# BURP domain protein USPL1 (USPL1) in Arabidopsis thaliana

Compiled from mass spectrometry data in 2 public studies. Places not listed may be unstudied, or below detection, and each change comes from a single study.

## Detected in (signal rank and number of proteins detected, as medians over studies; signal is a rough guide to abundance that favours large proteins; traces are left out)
• seed | rank 5200 of 7800 (1 study)

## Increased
• Arabidopsis thaliana plants; nitrogen starvation vs control with nitrogen, in atg7 knockout: 6.6x (n=4)

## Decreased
• Arabidopsis thaliana plants; carbon starvation vs control with carbon, in atg5 knockout: 5x (n=4)